APZ42_029463 C1q domain-containing protein, Daphnia magna

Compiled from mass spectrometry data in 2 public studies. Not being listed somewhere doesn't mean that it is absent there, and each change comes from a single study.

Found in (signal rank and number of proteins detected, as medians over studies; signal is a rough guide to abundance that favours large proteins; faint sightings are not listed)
whole body [#1600 of 4400 (1 study)]
gut [#1800 of 5000 (1 study)]
whole organism [#1600 of 2300 (1 study)]